**NCU06544 Protein kinase C-like in Neurospora crassa**

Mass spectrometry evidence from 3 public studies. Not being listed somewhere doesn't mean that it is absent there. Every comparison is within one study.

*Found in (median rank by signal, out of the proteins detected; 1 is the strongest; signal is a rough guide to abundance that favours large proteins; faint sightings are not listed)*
  mycelium [rank 580 of 3600 (1 study)]
  conidia [rank 770 of 3600 (1 study)]
  cultured cells [rank 800 of 3200 (2 studies, 760 to 840)]